**Danio rerio T-complex protein 1 subunit eta (cct7) [B3DKJ0]**

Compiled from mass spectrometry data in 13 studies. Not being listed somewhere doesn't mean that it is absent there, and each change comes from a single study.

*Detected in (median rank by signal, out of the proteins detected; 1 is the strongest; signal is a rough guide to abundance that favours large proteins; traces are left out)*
gastrointestinal tract; rank 160 of 1700 (1 study)
sperm; rank 320 of 4700 (1 study)
liver; rank 360 of 5200 (1 study)
larva; rank 310 of 3700 (2 studies, 130 to 500)
testis; rank 200 of 1100 (1 study)
larval trunk; rank 490 of 5700 (1 study)
atrium; rank 570 of 5300 (1 study)
embryo; rank 320 of 1500 (1 study)
PAC2 cells; rank 680 of 6400 (1 study)
ventricle; rank 670 of 5000 (1 study)
endothelial cells; rank 450 of 2000 (1 study)
eye; rank 580 of 2700 (1 study)
heart atrium; rank 560 of 830 (1 study)